# Lipids of glands isolated from mouse gastric antrum, negative-mode LC-MS

Gastric glands were released from mouse antrum tissue with EDTA in a sucrose and sorbitol buffer, pelleted and flash-frozen, then analysed by untargeted lipidomics in negative ion mode. Isolating the glands enriches for epithelium and removes most muscle and connective tissue.

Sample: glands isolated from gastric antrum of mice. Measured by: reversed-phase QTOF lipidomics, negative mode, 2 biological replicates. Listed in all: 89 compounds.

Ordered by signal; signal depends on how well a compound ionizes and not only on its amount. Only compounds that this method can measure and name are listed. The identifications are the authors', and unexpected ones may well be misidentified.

• PE P-36:4 or PE O-36:5
• FA 18:1
• Cer 34:1;O2
• PE O-34:2 or PE P-34:1
• PE O-34:2
• PE O-38:6
• PC P-34:2 or PC O-34:3
• PC O-34:2
• PE P-38:4 or PE O-38:5
• Cer 42:1;O2
• PE O-36:2 or PE P-36:1
• SM 34:1;O2
• Cer 40:1;O2
• PE 38:4
• PC 36:4
• FA 20:1
• PC 36:3
• Cer 38:1
• PC P-36:4 or PC O-36:5
• Cer 34:2;O2
• PC 36:2
• Cer 42:2;O2
• Cer 44:1;O2
• Cer 36:1;O2
• FA 24:0
• FA 16:1
• PC P-34:0 or PC O-34:1
• PC 36:1
• PE O-40:5 or PE P-40:4
• PC 38:4
• Cer 40:0;O2
• PC 35:4
• Cer 41:1;O2
• Cer 42:0;O2
• FA 22:0
• FA 18:3
• Cer 34:0;O2
• SM 34:2;O2
• PC 32:1
• PC 38:6
• SM 36:1;O2
• GlcCer 40:1;O2
• GlcCer 42:1;O2
• PC 32:0
• PE O-38:3
• LPC 16:0
• PC P-36:3 or PC O-36:4
• PC 38:5
• SM 38:1;O2
• PE O-40:7
• PC 34:3
• FA 22:1
• PC O-32:0
• PC 36:5
• PC 32:2
• GlcCer 38:1;O2
• PC 34:0
• PC 38:3
• Cer 33:1;O2
• Cer 39:1;O2
• FA 26:0
• SM 34:0
• PC 40:8
• PC O-32:1
• SM 40:2;O2
• PE O-40:6 or PE P-40:5
• GlcCer 41:1;O2
• PC 40:6
• SM 39:1;O2
• SM 42:3;O2
• PE O-38:5
• FA 22:2
• FA 24:1
• GlcCer 42:2
• FA 17:1
• PC 34:4
• PC 37:4
• PC 35:2
• LPE 20:4
• PE 36:1
• PC 35:1
• SM 33:1;O2
• SM 41:2;O2
• SM 32:1;O2
• SM 38:2;O2
• PC 40:5
• PC 40:4
• PC P-38:4 or PC O-38:5
• LPC 18:0

Ether-linked phosphatidylethanolamines and free oleic acid (FA 18:1) lead the list. Ceramides are well represented, with Cer 34:1;O2 the most prominent.